## At3g29240 AT3g29240/MXO21_9 in Arabidopsis thaliana

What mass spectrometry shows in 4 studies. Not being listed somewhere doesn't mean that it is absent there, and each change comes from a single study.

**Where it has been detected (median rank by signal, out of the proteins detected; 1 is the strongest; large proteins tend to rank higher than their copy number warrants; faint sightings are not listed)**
- whole plant — no. 6700 of 10000 (1 study)

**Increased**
- ciaf1-1 mutant vs wild type Col-0, in leaves of mature rosette of Arabidopsis thaliana: 1.5x (n=2)

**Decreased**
- pNHP1 line vs wild type, in leaves of 28-day-old Arabidopsis thaliana plants: 1.7x (n=3)
- nitrogen starvation vs control with nitrogen, in atg5 knockout, in Arabidopsis thaliana plants: 5.8x (n=4)
- carbon starvation vs control with carbon, in atg8 nine-gene mutant, in Arabidopsis thaliana plants: quantified only in atg8 control (n=4)
- nitrogen starvation vs control with nitrogen, in atg8 nine-gene mutant, in Arabidopsis thaliana plants: 5x (n=4)